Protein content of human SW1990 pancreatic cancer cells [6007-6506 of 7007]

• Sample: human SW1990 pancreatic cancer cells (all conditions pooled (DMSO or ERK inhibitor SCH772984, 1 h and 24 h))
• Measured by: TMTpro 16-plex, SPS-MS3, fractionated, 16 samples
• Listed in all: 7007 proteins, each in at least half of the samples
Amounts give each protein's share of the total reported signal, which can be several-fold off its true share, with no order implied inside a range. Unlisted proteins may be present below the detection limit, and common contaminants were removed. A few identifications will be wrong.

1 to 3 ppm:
gene name,protein
ABCB6,ATP-binding cassette sub-family B member 6
ABCG1,ATP-binding cassette sub-family G member 1
ABITRAM,Protein Abitram
ABTB3,Ankyrin repeat- and BTB/POZ domain-containing protein 3
ACE,Angiotensin-converting enzyme
ACYP2,Acylphosphatase-2
ADAM15,Disintegrin and metalloproteinase domain-containing protein 15
ADAMTS1,A disintegrin and metalloproteinase with thrombospondin motifs 1
ADAT1,tRNA-specific adenosine deaminase 1
AFAP1L1,Actin filament-associated protein 1-like 1
AFMID,Kynurenine formamidase
AGTRAP,Type-1 angiotensin II receptor-associated protein
AHDC1,Transcription factor Gibbin
AKR1D1,Aldo-keto reductase family 1 member D1
AKT3,RAC-gamma serine/threonine-protein kinase
AMIGO2,Amphoterin-induced protein 2
AMMECR1L,AMMECR1-like protein
AMZ2,Archaemetzincin-2
ANK2,Ankyrin-2
ANKRD46,Ankyrin repeat domain-containing protein 46
AOC1,Diamine oxidase [copper-containing]
AP1S3,AP-1 complex subunit sigma-3
AP4B1,AP-4 complex subunit beta-1
AP4E1,AP-4 complex subunit epsilon-1
AP5S1,AP-5 complex subunit sigma-1
APBB2,Amyloid beta precursor protein binding family B member 2
APOBEC3F,DNA dC->dU-editing enzyme APOBEC-3F
ARL14EP,ARL14 effector protein
ASB3,Ankyrin repeat and SOCS box protein 3
ASB9,Ankyrin repeat and SOCS box protein 9
ASH1L,Histone-lysine N-methyltransferase ASH1L
ASXL2,Putative Polycomb group protein ASXL2
ATAT1,Alpha-tubulin N-acetyltransferase 1
ATF1,Cyclic AMP-dependent transcription factor ATF-1
ATP9B,Probable phospholipid-transporting ATPase IIB
ATXN1L,Ataxin-1-like
B3GALT6,"Beta-1,3-galactosyltransferase 6"
B4GALT3,"Beta-1,4-galactosyltransferase 3"
BAIAP2L2,BAR/IMD domain-containing adapter protein 2-like 2
BARD1,BRCA1-associated RING domain protein 1
BCL2L2,Bcl-2-like protein 2
BDP1,Transcription factor TFIIIB component B'' homolog
BMPER,BMP-binding endothelial regulator protein
BNIP2,BCL2/adenovirus E1B 19 kDa protein-interacting protein 2
BNIP3L,BCL2/adenovirus E1B 19 kDa protein-interacting protein 3-like
BRMS1L,Breast cancer metastasis-suppressor 1-like protein
BTBD1,BTB/POZ domain-containing protein 1
C18orf32,UPF0729 protein C18orf32
C1GALT1,Glycoprotein-N-acetylgalactosamine 3-beta-galactosyltransferase 1
C1GALT1C1,C1GALT1-specific chaperone 1
C5orf24,UPF0461 protein C5orf24
CARD10,Caspase recruitment domain-containing protein 10
CASP10,Caspase-10
CBX6,Chromobox protein homolog 6
CCDC40,Coiled-coil domain-containing protein 40
CCDC85B,Coiled-coil domain-containing protein 85B
CCNT2,Cyclin-T2
CD274,Programmed cell death 1 ligand 1
CDC42BPG,Serine/threonine-protein kinase MRCK gamma
CDC42EP5,Cdc42 effector protein 5
CDK11A,Cyclin-dependent kinase 11A
CDKN1A,Cyclin-dependent kinase inhibitor 1
CDKN3,Cyclin-dependent kinase inhibitor 3
CENPM,Centromere protein M
CEP164,Centrosomal protein of 164 kDa
CEP192,Centrosomal protein of 192 kDa
CEP44,Centrosomal protein of 44 kDa
CFAP54,Cilia- and flagella-associated protein 54
CGREF1,Cell growth regulator with EF hand domain protein 1
CHFR,E3 ubiquitin-protein ligase CHFR
CIAO2A,Cytosolic iron-sulfur assembly component 2A
CIAO3,Cytosolic iron-sulfur assembly component 3
CIR1,Corepressor interacting with RBPJ 1
CLDND1,Claudin domain-containing protein 1
CLK1,Dual specificity protein kinase CLK1
CLSTN1,Calsyntenin-1
CMC2,COX assembly mitochondrial protein 2 homolog
CMTM6,CKLF-like MARVEL transmembrane domain-containing protein 6
CNEP1R1,Nuclear envelope phosphatase-regulatory subunit 1
CNOT8,CCR4-NOT transcription complex subunit 8
COL1A1,Collagen alpha-1(I) chain
COMMD1,COMM domain-containing protein 1
COMMD5,COMM domain-containing protein 5
COPRS,Coordinator of PRMT5 and differentiation stimulator
COQ5,"2-methoxy-6-polyprenyl-1,4-benzoquinol methylase, mitochondrial"
CORO2A,Coronin-2A
COX11,"Cytochrome c oxidase assembly protein COX11, mitochondrial"
COX16,"Cytochrome c oxidase assembly protein COX16 homolog, mitochondrial"
COX19,Cytochrome c oxidase assembly protein COX19
CPLX1,Complexin-1
CPNE7,Copine-7
CRTC3,CREB-regulated transcription coactivator 3
CSNK1E,Casein kinase I isoform epsilon
CSPP1,Centrosome and spindle pole-associated protein 1
CUBN,Cubilin
CUEDC2,CUE domain-containing protein 2
CUTC,Copper homeostasis protein cutC homolog
CYP27A1,"Sterol 26-hydroxylase, mitochondrial"
CYTH1,Cytohesin-1
DCBLD1,"Discoidin, CUB and LCCL domain-containing protein 1"
DCUN1D3,DCN1-like protein 3
DDHD1,Phospholipase DDHD1
DDX59,Probable ATP-dependent RNA helicase DDX59
DEGS1,Sphingolipid delta(4)-desaturase DES1
DENND4A,C-myc promoter-binding protein
DENND5A,DENN domain-containing protein 5A
DIP2A,Disco-interacting protein 2 homolog A
DIPK2A,Divergent protein kinase domain 2A
DLC1,Rho GTPase-activating protein 7
DMD,Dystrophin
DNA2,DNA replication ATP-dependent helicase/nuclease DNA2
DNAJB2,DnaJ homolog subfamily B member 2
DNAJC30,"DnaJ homolog subfamily C member 30, mitochondrial"
DOCK2,Dedicator of cytokinesis protein 2
DOK1,Docking protein 1
DPAGT1,UDP-N-acetylglucosamine--dolichyl-phosphate N-acetylglucosaminephosphotransferase
DPH7,Diphthine methyltransferase
DROSHA,Ribonuclease 3
DTD2,D-aminoacyl-tRNA deacylase 2
DYNC2H1,Cytoplasmic dynein 2 heavy chain 1
DYNC2I1,Cytoplasmic dynein 2 intermediate chain 1
EFCAB14,EF-hand calcium-binding domain-containing protein 14
EGFL7,Epidermal growth factor-like protein 7
EIF2AK3,Eukaryotic translation initiation factor 2-alpha kinase 3
ELF2,ETS-related transcription factor Elf-2
ELP5,Elongator complex protein 5
EMC6,ER membrane protein complex subunit 6
EOGT,EGF domain-specific O-linked N-acetylglucosamine transferase
ESRP2,Epithelial splicing regulatory protein 2
EVI2B,Protein EVI2B
FAM86B1/EEF2KMT/FAM86B2/…,Putative protein N-methyltransferase FAM86B1
FAM89B,Leucine repeat adapter protein 25
FAM8A1,Protein FAM8A1
FANCL,E3 ubiquitin-protein ligase FANCL
FBXL2,F-box/LRR-repeat protein 2
FBXO21,F-box only protein 21
FBXO42,F-box only protein 42
FBXW5,F-box/WD repeat-containing protein 5
FBXW9,F-box/WD repeat-containing protein 9
FEM1B,Protein fem-1 homolog B
FER1L6,Fer-1-like protein 6
FHIP2B,FHF complex subunit HOOK-interacting protein 2B
FIGNL1,Fidgetin-like protein 1
FKRP,Ribitol 5-phosphate transferase FKRP
FLCN,Folliculin
FLI1,Friend leukemia integration 1 transcription factor
FOXP4,Forkhead box protein P4
FREM2,FRAS1-related extracellular matrix protein 2
FRMD4A,FERM domain-containing protein 4A
FRMD8,FERM domain-containing protein 8
FSTL3,Follistatin-related protein 3
FUCA1,Tissue alpha-L-fucosidase
FZR1,Fizzy-related protein homolog
GALNT10,Polypeptide N-acetylgalactosaminyltransferase 10
GBA2,Non-lysosomal glucosylceramidase
GDE1,Glycerophosphodiester phosphodiesterase 1
GEN1,Flap endonuclease GEN homolog 1
GFER,FAD-linked sulfhydryl oxidase ALR
GJB3,Gap junction beta-3 protein
GMIP,GEM-interacting protein
GMNN,Geminin
GMPR,GMP reductase 1
GNPTG,N-acetylglucosamine-1-phosphotransferase subunit gamma
GON4L,GON-4-like protein
GPATCH2,G patch domain-containing protein 2
GPBP1,Vasculin
GPCPD1,Glycerophosphocholine phosphodiesterase GPCPD1
GPN2,GPN-loop GTPase 2
GPN3,GPN-loop GTPase 3
GPS2,G protein pathway suppressor 2
GTPBP2,GTP-binding protein 2
HABP4,Intracellular hyaluronan-binding protein 4
HDAC4,Histone deacetylase 4
HDDC3,"Guanosine-3',5'-bis(diphosphate) 3'-pyrophosphohydrolase MESH1"
HGFAC,Hepatocyte growth factor activator serine protease
HINT3,Adenosine 5'-monophosphoramidase HINT3
HIVEP1,Zinc finger protein 40
HOMER1,Homer protein homolog 1
HSCB,Iron-sulfur cluster co-chaperone protein HscB
HSP90AA4P,Putative heat shock protein HSP 90-alpha A4
HYCC2,Hyccin 2
IFI6,Interferon alpha-inducible protein 6
IFT20,Intraflagellar transport protein 20 homolog
IFT22,Intraflagellar transport protein 22 homolog
IFT56,Intraflagellar transport protein 56
IFT80,Intraflagellar transport protein 80 homolog
IGFBP5,Insulin-like growth factor-binding protein 5
INO80B,INO80 complex subunit B
INO80E,INO80 complex subunit E
INSIG2,Insulin-induced gene 2 protein
INTS15,Integrator complex subunit 15
IRF7,Interferon regulatory factor 7
JADE2,E3 ubiquitin-protein ligase Jade-2
JCAD,Junctional cadherin 5-associated protein
KAT5,Histone acetyltransferase KAT5
KBTBD4,Kelch repeat and BTB domain-containing protein 4
KCTD5,BTB/POZ domain-containing protein KCTD5
KDM1B,Lysine-specific histone demethylase 2
KDM5A,Lysine-specific demethylase 5A
KHNYN,Protein KHNYN
KIAA0513,Uncharacterized protein KIAA0513
KIAA0930,Uncharacterized protein KIAA0930
KIF18A,Kinesin-like protein KIF18A
KLHDC10,Kelch domain-containing protein 10
KLHL11,Kelch-like protein 11
KLHL42,Kelch-like protein 42
KLHL7,Kelch-like protein 7
LAGE3,EKC/KEOPS complex subunit LAGE3
LATS1,Serine/threonine-protein kinase LATS1
LCOR,Ligand-dependent corepressor
LDB1,LIM domain-binding protein 1
LENG1,Leukocyte receptor cluster member 1
LETMD1,LETM1 domain-containing protein 1
LIMK2,LIM domain kinase 2
LIMS2,LIM and senescent cell antigen-like-containing domain protein 2
LMBR1,Limb region 1 protein homolog
LOXL4,Lysyl oxidase homolog 4
LRRC8C,Volume-regulated anion channel subunit LRRC8C
LTO1,Protein LTO1 homolog
LY6K,Lymphocyte antigen 6K
LYRM2,LYR motif-containing protein 2
LZTR1,Leucine-zipper-like transcriptional regulator 1
MAFK,Transcription factor MafK
MAN1A2,"Mannosyl-oligosaccharide 1,2-alpha-mannosidase IB"
MANEAL,"Glycoprotein endo-alpha-1,2-mannosidase-like protein"
MAP3K6,Mitogen-activated protein kinase kinase kinase 6
MAP4K2,Mitogen-activated protein kinase kinase kinase kinase 2
MAPKAP1,Target of rapamycin complex 2 subunit MAPKAP1
MAPRE3,Microtubule-associated protein RP/EB family member 3
MARF1,Meiosis regulator and mRNA stability factor 1
MBD4,Methyl-CpG-binding domain protein 4
MBLAC2,Acyl-coenzyme A thioesterase MBLAC2
MBOAT1,Membrane-bound glycerophospholipid O-acyltransferase 1
MCRS1,Microspherule protein 1
MEAF6,Chromatin modification-related protein MEAF6
MED10,Mediator of RNA polymerase II transcription subunit 10
MED22,Mediator of RNA polymerase II transcription subunit 22
MED26,Mediator of RNA polymerase II transcription subunit 26
MED31,Mediator of RNA polymerase II transcription subunit 31
MEST,Mesoderm-specific transcript homolog protein
METTL15,12S rRNA N(4)-cytidine methyltransferase METTL15
METTL17,"Ribosome assembly protein METTL17, mitochondrial"
MEX3D,RNA-binding protein MEX3D
MFSD5,Molybdate-anion transporter
MGST2,Microsomal glutathione S-transferase 2
MINK1,Misshapen-like kinase 1
MIS18A,Protein Mis18-alpha
MITD1,MIT domain-containing protein 1
MKNK1,MAP kinase-interacting serine/threonine-protein kinase 1
MLLT11,Protein AF1q
MNX1,Motor neuron and pancreas homeobox protein 1
MON1B,Vacuolar fusion protein MON1 homolog B
MRFAP1,MORF4 family-associated protein 1
MRPL10,Large ribosomal subunit protein uL10m
MRPL14,Large ribosomal subunit protein uL14m
MRPL52,Large ribosomal subunit protein mL52
MRTFA,Myocardin-related transcription factor A
MSL3,MSL complex subunit 3
MT1H,Metallothionein-1H
MTG2,Mitochondrial ribosome-associated GTPase 2
MTHFSD,Methenyltetrahydrofolate synthase domain-containing protein
MTMR10,Myotubularin-related protein 10
MTO1,"5-taurinomethyluridine-[tRNA] synthase subunit MTO1, mitochondrial"
MTRFR,Mitochondrial translation release factor in rescue
MTX3,Metaxin-3
MYL1/MYL3,"Myosin light chain 1/3, skeletal muscle isoform"
NACC2,Nucleus accumbens-associated protein 2
NBEA,Neurobeachin
NBEAL1,Neurobeachin-like protein 1
NCS1,Neuronal calcium sensor 1
NDUFA3,NADH dehydrogenase [ubiquinone] 1 alpha subcomplex subunit 3
NFKBIL1,NF-kappa-B inhibitor-like protein 1
NHLRC3,NHL repeat-containing protein 3
NIPA1,Magnesium transporter NIPA1
NKIRAS2,NF-kappa-B inhibitor-interacting Ras-like protein 2
NOL12,Nucleolar protein 12
NPHP3,Nephrocystin-3
NPRL3,GATOR1 complex protein NPRL3
NR2F2,COUP transcription factor 2
NR2F6,Nuclear receptor subfamily 2 group F member 6
NSMCE3,Non-structural maintenance of chromosomes element 3 homolog
NSUN4,5-cytosine rRNA methyltransferase NSUN4
NT5DC2,5'-nucleotidase domain-containing protein 2
NUDT8,Mitochondrial coenzyme A diphosphatase NUDT8
NUS1,Dehydrodolichyl diphosphate synthase complex subunit NUS1
ODF2,Outer dense fiber protein 2
OGFOD3,2-oxoglutarate and iron-dependent oxygenase domain-containing protein 3
OMA1,"Metalloendopeptidase OMA1, mitochondrial"
OSGEPL1,"tRNA N6-adenosine threonylcarbamoyltransferase, mitochondrial"
OSTM1,Osteopetrosis-associated transmembrane protein 1
P2RY2,P2Y purinoceptor 2
PAAT,ATPase PAAT
PACS2,Phosphofurin acidic cluster sorting protein 2
PAIP2,Polyadenylate-binding protein-interacting protein 2
PAN3,PAN2-PAN3 deadenylation complex subunit PAN3
PCDHGB5/PCDHGB1/PCDHGB2,Protocadherin gamma-B5
PCSK9,Proprotein convertase subtilisin/kexin type 9
PDE1C,"Dual specificity calcium/calmodulin-dependent 3',5'-cyclic nucleotide phosphodiesterase 1C"
PDK2,"[Pyruvate dehydrogenase (acetyl-transferring)] kinase isozyme 2, mitochondrial"
PEAK1,Inactive tyrosine-protein kinase PEAK1
PEX12,Peroxisome assembly protein 12
PEX13,Peroxisomal membrane protein PEX13
PEX2,Peroxisome biogenesis factor 2
PHF1,PHD finger protein 1
PI4K2B,Phosphatidylinositol 4-kinase type 2-beta
PIAS1,E3 SUMO-protein ligase PIAS1
PIKFYVE,1-phosphatidylinositol 3-phosphate 5-kinase
PJA2,E3 ubiquitin-protein ligase Praja-2
PKN3,Serine/threonine-protein kinase N3
PLCD1,"1-phosphatidylinositol 4,5-bisphosphate phosphodiesterase delta-1"
PLD2,Phospholipase D2
PLLP,Plasmolipin
PLPP1,Phospholipid phosphatase 1
PLPP2,Phospholipid phosphatase 2
PLXND1,Plexin-D1
PMF1,Polyamine-modulated factor 1
PNPLA8,Calcium-independent phospholipase A2-gamma
POC5,Centrosomal protein POC5
POLD4,DNA polymerase delta subunit 4
POLG2,DNA polymerase subunit gamma-2
POLR1H,DNA-directed RNA polymerase I subunit RPA12
POLR3H,DNA-directed RNA polymerase III subunit RPC8
POMGNT1,"Protein O-linked-mannose beta-1,2-N-acetylglucosaminyltransferase 1"
PPIP5K1,Inositol hexakisphosphate and diphosphoinositol-pentakisphosphate kinase 1
PPP4R3B,Serine/threonine-protein phosphatase 4 regulatory subunit 3B
PRKCZ,Protein kinase C zeta type
PRR14,Proline-rich protein 14
PSCA,Prostate stem cell antigen
PSD4,PH and SEC7 domain-containing protein 4
PSTPIP2,Proline-serine-threonine phosphatase-interacting protein 2
PTK6,Protein-tyrosine kinase 6
PTOV1,Prostate tumor-overexpressed gene 1 protein
PTPMT1,Phosphatidylglycerophosphatase and protein-tyrosine phosphatase 1
PTPRS,Receptor-type tyrosine-protein phosphatase S
PTRH1,Peptidyl-tRNA hydrolase
PYROXD1,Pyridine nucleotide-disulfide oxidoreductase domain-containing protein 1
R3HDM4,R3H domain-containing protein 4
RAB15,Ras-related protein Rab-15
RAB29,Ras-related protein Rab-7L1
RAD51,DNA repair protein RAD51 homolog 1
RALBP1,RalA-binding protein 1
RASAL1,RasGAP-activating-like protein 1
RASSF5,Ras association domain-containing protein 5
RBM7,RNA-binding protein 7
RCHY1,RING finger and CHY zinc finger domain-containing protein 1
REEP6,Receptor expression-enhancing protein 6
RELL1,RELT-like protein 1
RETREG2,Reticulophagy regulator 2
RFXANK,DNA-binding protein RFXANK
RFXAP,Regulatory factor X-associated protein
RNASEL,2-5A-dependent ribonuclease
RNF121/RNF175,E3 ubiquitin ligase RNF121
RNF7,RING-box protein 2
RPP21,Ribonuclease P protein subunit p21
SAC3D1,SAC3 domain-containing protein 1
SACS,Sacsin
SAMD12,Sterile alpha motif domain-containing protein 12
SAYSD1,SAYSvFN domain-containing protein 1
SCG2,Secretogranin-2
SDC2,Syndecan-2
SECISBP2L,Selenocysteine insertion sequence-binding protein 2-like
SESN2,Sestrin-2
SFT2D2,Vesicle transport protein SFT2B
SGMS2,Phosphatidylcholine:ceramide cholinephosphotransferase 2
SGO2,Shugoshin 2
SH2B1,SH2B adapter protein 1
SHANK2,SH3 and multiple ankyrin repeat domains protein 2
SHB,SH2 domain-containing adapter protein B
SHOC2,Leucine-rich repeat protein SHOC-2
SIK3,Serine/threonine-protein kinase SIK3
SIVA1,Apoptosis regulatory protein Siva
SLC12A6,Solute carrier family 12 member 6
SLC12A9,Solute carrier family 12 member 9
SLC25A32,Solute carrier family 25 member 32
SLC25A36,Solute carrier family 25 member 36
SLC25A44,Solute carrier family 25 member 44
SLC2A10,"Solute carrier family 2, facilitated glucose transporter member 10"
SLC2A3/SLC2A14,"Solute carrier family 2, facilitated glucose transporter member 3"
SLC30A7,Zinc transporter 7
SLC35C1,GDP-fucose transporter 1
SLC38A7,Sodium-coupled neutral amino acid transporter 7
SLC39A4,Zinc transporter ZIP4
SLC52A2,"Solute carrier family 52, riboflavin transporter, member 2"
SLC6A9,Sodium- and chloride-dependent glycine transporter 1
SLC8A1,Sodium/calcium exchanger 1
SLC9A1,Sodium/hydrogen exchanger 1
SMG5,Nonsense-mediated mRNA decay factor SMG5
SMIM7,Small integral membrane protein 7
SNIP1,Smad nuclear-interacting protein 1
SNRNP48,U11/U12 small nuclear ribonucleoprotein 48 kDa protein
SNTA1,Alpha-1-syntrophin
SNUPN,Snurportin-1
SNX16,Sorting nexin-16
SNX33,Sorting nexin-33
SOX13,Transcription factor SOX-13
SPINDOC,Spindlin interactor and repressor of chromatin-binding protein
SRSF8,Serine/arginine-rich splicing factor 8
SSH1,Protein phosphatase Slingshot homolog 1
ST3GAL4,"CMP-N-acetylneuraminate-beta-galactosamide-alpha-2,3-sialyltransferase 4"
STAMBPL1,AMSH-like protease
STAT5A,Signal transducer and activator of transcription 5A
STK11IP,Serine/threonine-protein kinase 11-interacting protein
STK17A,Serine/threonine-protein kinase 17A
STX2,Syntaxin-2
SUOX,"Sulfite oxidase, mitochondrial"
SYF2,Pre-mRNA-splicing factor SYF2
TADA1,Transcriptional adapter 1
TAF11,Transcription initiation factor TFIID subunit 11
TAPT1,Transmembrane anterior posterior transformation protein 1 homolog
TBPL1,TATA box-binding protein-like 1
TCF7,Transcription factor 7
TCHP,Trichoplein keratin filament-binding protein
TCP11L1,T-complex protein 11-like protein 1
TGS1,Trimethylguanosine synthase
THAP11,THAP domain-containing protein 11
THAP12,52 kDa repressor of the inhibitor of the protein kinase
TIMM17A,Mitochondrial import inner membrane translocase subunit Tim17-A
TLCD3A,TLC domain-containing protein 3A
TMC4,Voltage-gated chloride channel TMC4
TMCO3,Transmembrane and coiled-coil domain-containing protein 3
TMCO6,Transmembrane and coiled-coil domain-containing protein 6
TMEM141,Transmembrane protein 141
TMEM179B,Transmembrane protein 179B
TMEM185B/TMEM185A,Transmembrane protein 185B
TMEM65,Transmembrane protein 65
TMEM68,DGAT1/2-independent enzyme synthesizing storage lipids
TNIP2,TNFAIP3-interacting protein 2
TNK2,Activated CDC42 kinase 1
TNKS,Poly [ADP-ribose] polymerase tankyrase-1
TNS2,Tensin-2
TOMM40L,Mitochondrial import receptor subunit TOM40B
TPK1,Thiamine pyrophosphokinase 1
TPST1,Protein-tyrosine sulfotransferase 1
TRAF3,TNF receptor-associated factor 3
TRAM2,Translocating chain-associated membrane protein 2
TRAPPC5,Trafficking protein particle complex subunit 5
TRIM36,E3 ubiquitin-protein ligase TRIM36
TRMT10A,tRNA methyltransferase 10 homolog A
TSC22D2,TSC22 domain family protein 2
TSEN15,tRNA-splicing endonuclease subunit Sen15
TSPAN14,Tetraspanin-14
TSR3,18S rRNA aminocarboxypropyltransferase
TTF1,Transcription termination factor 1
TUBE1,Tubulin epsilon chain
TUT1,Speckle targeted PIP5K1A-regulated poly(A) polymerase
TVP23B/TVP23C,Golgi apparatus membrane protein TVP23 homolog B
TXNDC15,Thioredoxin domain-containing protein 15
TXNRD3,Thioredoxin reductase 3
UBE2W,Ubiquitin-conjugating enzyme E2 W
UBIAD1,UbiA prenyltransferase domain-containing protein 1
UBTD2,Ubiquitin domain-containing protein 2
UGGT2,UDP-glucose:glycoprotein glucosyltransferase 2
UNC119,Protein unc-119 homolog A
USP1,Ubiquitin carboxyl-terminal hydrolase 1
USP22,Ubiquitin carboxyl-terminal hydrolase 22
VEZT,Vezatin
VLDLR,Very low-density lipoprotein receptor
VMP1,Vacuole membrane protein 1
VPS13B,Intermembrane lipid transfer protein VPS13B
VPS37C,Vacuolar protein sorting-associated protein 37C
VPS72,Vacuolar protein sorting-associated protein 72 homolog
VWA3B,von Willebrand factor A domain-containing protein 3B
WASHC2C,WASH complex subunit 2C
WDFY2,WD repeat and FYVE domain-containing protein 2
WDR19,WD repeat-containing protein 19
WDR25,WD repeat-containing protein 25
WDR41,WD repeat-containing protein 41
WDR45,WD repeat domain phosphoinositide-interacting protein 4
WDR54,WD repeat-containing protein 54
WDR7,WD repeat-containing protein 7
WDR76,WD repeat-containing protein 76
WWOX,WW domain-containing oxidoreductase
XAF1,XIAP-associated factor 1
YIPF4,Protein YIPF4
YIPF6,Protein YIPF6
ZBTB21,Zinc finger and BTB domain-containing protein 21
ZC3H3,Zinc finger CCCH domain-containing protein 3
ZCCHC17,Zinc finger CCHC domain-containing protein 17
ZCCHC7,Zinc finger CCHC domain-containing protein 7
ZCRB1,Zinc finger CCHC-type and RNA-binding motif-containing protein 1
ZDHHC2,Palmitoyltransferase ZDHHC2
ZDHHC20,Palmitoyltransferase ZDHHC20
ZFAND3,AN1-type zinc finger protein 3
ZFP36L2,mRNA decay activator protein ZFP36L2
ZFYVE26,Zinc finger FYVE domain-containing protein 26
ZHX3,Zinc fingers and homeoboxes protein 3
ZNF106,Zinc finger protein 106
ZNF146,Zinc finger protein OZF
ZNF22,Zinc finger protein 22
ZNF277,Zinc finger protein 277
ZNF48,Zinc finger protein 48
ZNF580,Zinc finger protein 580
ZNF609,Zinc finger protein 609
ZNF691,Zinc finger protein 691
ZNF703,Zinc finger protein 703
ZNF740,Zinc finger protein 740
ZNF768,Zinc finger protein 768
ZNF8,Zinc finger protein 8
ZNRF2,E3 ubiquitin-protein ligase ZNRF2
ZZZ3,ZZ-type zinc finger-containing protein 3